## Mus musculus Gmnn (Geminin)

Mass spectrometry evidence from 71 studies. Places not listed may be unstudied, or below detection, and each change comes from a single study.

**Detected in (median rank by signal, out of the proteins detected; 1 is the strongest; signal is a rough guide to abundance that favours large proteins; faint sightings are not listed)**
- lung adenocarcinoma cells; rank 1700 of 5500 (1 study)
- pluripotent stem cells; rank 2400 of 7000 (1 study)
- thymus; rank 2700 of 7900 (2 studies, 240 to 5100)
- round spermatids; rank 2600 of 7000 (1 study)
- neural progenitor cells; rank 3000 of 6300 (1 study)
- late 2-cell embryo; rank 2900 of 5200 (2 studies, 2600 to 3100)
- CD8+ T cells; rank 3400 of 7000 (4 studies, 2800 to 4700)
- Hepa 1-6 cells; rank 2700 of 4500 (1 study)
- embryonic stem cells; rank 3000 of 5300 (18 studies, middle half 2600 to 3300)
- E0771 cells; rank 3300 of 6000 (1 study)
- CGR8 cells; rank 3400 of 6000 (1 study)
- spleen; rank 4000 of 8300 (2 studies, 3800 to 4200)
- bone marrow-derived macrophages; rank 3800 of 7100 (2 studies)
- neural stem cells; rank 3600 of 6200 (2 studies, 2200 to 5000)
- CD4+ T cells; rank 4100 of 7100 (3 studies, 3900 to 5200)
- spermatogonia; rank 4200 of 7300 (1 study)
- MEF cells; rank 3500 of 5100 (1 study)
- IMG microglial cells; rank 4500 of 8300 (1 study)
- MutuDC cells; rank 4100 of 6400 (1 study)
- blood progenitor cells; rank 4700 of 8300 (1 study)
- cytotoxic T cells; rank 4100 of 6000 (1 study)
- spermatocytes; rank 4600 of 7000 (1 study)
- hematopoietic progenitor cells; rank 4500 of 6600 (1 study)
- muscle stem cells; rank 4700 of 6900 (1 study)
- mast cells; rank 4600 of 6600 (1 study)
- bone marrow inflammatory monocytes; rank 4700 of 6700 (1 study)
- testis; rank 5600 of 9500 (2 studies, 3800 to 7300)
- lymph node T cells; rank 4800 of 7000 (1 study)
- T cells; rank 5000 of 7400 (1 study)
- hepatoma cells; rank 5900 of 8600 (1 study)

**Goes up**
- LPS + IL-4 stimulation vs naive, in primary B cells from mouse lymph nodes, activated in culture: quantified only in LPS + IL-4 (n=3)
- activated vs naive, in primary B cells from mouse lymph nodes: quantified only in Activated control (n=3)
- LPS and IL-4 (24 h) vs naive, in CD19+ B cells sorted from lymph nodes of adult C57BL/6 mice: 5.5x (n=3)
- anti-CD40 (40 h) vs naive, in B cells purified from lymph nodes of adult C57BL/6 mice: quantified only in CD40 (n=3)
- anti-CD40 + IL-4 (40 h) vs naive, in B cells purified from lymph nodes of adult C57BL/6 mice: quantified only in CD40 + IL-4 (n=3)
- anti-IgM (40 h) vs naive, in B cells purified from lymph nodes of adult C57BL/6 mice: quantified only in IgM (n=3)
- anti-IgM + anti-CD40 (40 h) vs naive, in B cells purified from lymph nodes of adult C57BL/6 mice: quantified only in IgM + CD40 (n=3); this study has 2 more such comparisons
- Acly shRNA knockdown vs control, in mouse C3H10T1/2 cells: 2.5x (n=3)
- S phase vs late G1 phase, in activated OT-1 CD8 T cells expanded in culture from mouse lymph nodes, fixed and sorted by cell cycle phase: 2x (n=3)
- G2 and M phase vs late G1 phase, in activated OT-1 CD8 T cells expanded in culture from mouse lymph nodes, fixed and sorted by cell cycle phase: 1.9x (n=3)
- CD3/CD28 stimulation for 48 h vs not stimulated, Foxk1 knockout, in CD8+ T cells from wild-type mice: quantified only in KO 48 h (n=4)
- G2 and M phase vs G1 phase, in mouse E14 embryonic stem cells, fixed and sorted by cell cycle phase: 8.1x (n=3)
- Kdm5b knockout pool vs wild type, in immortalized adult-derived mouse microglial (IMG) cells: 1.8x (n=3)
- Pam3CSK4 priming then transfected lipid IVa vs untreated, in immortalized bone-marrow-derived macrophages from mice: quantified only in Primed + IVa (n=3)
- osmotic stress (sucrose 450 mosm/L, 24 h) vs control medium, both Bpgm knockdown, in mouse embryonic fibroblast (MEF) cells: 1.9x (n=5)
- G2 and M phase vs G1 phase, in mouse NIH3T3 fibroblasts, fixed and sorted by cell cycle phase: quantified only in 3T3 G2M (n=4)

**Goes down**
- Myc knockout vs control, in splenic follicular B cells from mice, sorted and activated in culture with anti-IgM and IL-4 for 24 h: quantified only in Control (n=3)
- rapamycin vs no rapamycin, both with anti-IgM + anti-CD40 + IL-4, in primary B cells from mouse lymph nodes, activated in culture: quantified only in IgM+CD40+IL-4 (n=3)
- TLR9 ligand added vs none, in wild-type B cells stimulated with anti-IgM and anti-CD40, in splenic CD23+ B cells from mice, purified and stimulated in vitro: 3.1x (n=4)
- TLR9 ligand added vs none, in Rock1 knockout B cells stimulated with anti-IgM and anti-CD40, in splenic CD23+ B cells from mice, purified and stimulated in vitro: 3.3x (n=4)
- 24 h starvation vs untreated, in cultured Kras-driven mouse cancer cells (PMXS vector control line): 1.7x (n=3)
- 200 nM halofuginone (5 h) vs untreated, in eIF2α S/S cells, in mouse embryonic fibroblasts with wild-type eIF2α (S/S): 2.1x (n=2)
- 200 nM halofuginone (5 h) vs untreated, in eIF2α A/A cells, in mouse embryonic fibroblasts with non-phosphorylatable eIF2α (S51A, A/A): 2x (n=2)
- 72 h of epiblast-like cell induction vs untreated, in mouse embryonic stem cells (E14TG2a) differentiated towards epiblast-like cells: 1.6x (n=4)
- Mycobacterium tuberculosis infection (MOI 5, 24 h) vs uninfected, in J774.2 mouse macrophage cells: 2.3x (n=3)
- IgE and IL-4 vs untreated, in cultured primary mouse mast cells: 2x (n=4)
- IgE, IL-4 and IL-33 vs untreated, in cultured primary mouse mast cells: 2x (n=4)
- CpG vs mock, in MutuDC dendritic cell line from mouse: 6.3x (n=3)
- LPS vs untreated, in ROSA control knockout cells, in RAW264.7-Dox-Cas9 mouse macrophage cells with Cas9 induced by doxycycline: 2.8x (n=3)
- round spermatids vs late diplotene spermatocytes, in sorted male germ cells from mouse testis: 3.4x (n=3)
- 4 weeks vs 1 week of age, in spleen of C57BL/6J mice: 2.3x (n=10)
- 8 weeks vs 4 weeks of age, in spleen of C57BL/6J mice: quantified only in 4 weeks (n=10)
- IL-1β and IL-23 (psoriatic) vs IL-7 alone (homeostatic), in in vitro-expanded IL-17-producing γδ T cells from mouse lymph nodes: 1.7x (n=12)

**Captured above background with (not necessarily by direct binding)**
- C15-TurboID proximity labeling vs 802-TurboID control, in streptavidin pull-downs from mouse cells expressing ectromelia virus C15 protein constructs: 2.3x (n=5)

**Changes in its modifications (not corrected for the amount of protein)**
- S19 phosphorylation (O88513): p38a deletion (4-hydroxytamoxifen) vs ethanol vehicle, in mouse mammary tumour cells with a conditional p38a (Mapk14) allele, SILAC-labelled cultures, phosphopeptide-enriched: 1.6x lower (n=7)
- S19 phosphorylation (O88513): day 3 vs day 1 after plating, wild-type Erk1, in mouse NIH3T3 cell clones stably expressing human Erk1: 5x lower (n=3)
- S19 phosphorylation (O88513): day 3 vs day 1 after plating, Erk1 R84S, in mouse NIH3T3 cell clones stably expressing human Erk1: 4.8x lower (n=3)
- S19 phosphorylation (O88513): Fgfr2 lacking exon 18 overexpression vs GFP, in mouse NMuMG mammary epithelial cells stably expressing the indicated construct: 1.9x lower (n=4)
- Y108 phosphotyrosine (O88513): Fgfr2 lacking exon 18 vs full-length Fgfr2, in mouse NMuMG mammary epithelial cells stably expressing the indicated construct: 1.8x lower (n=3)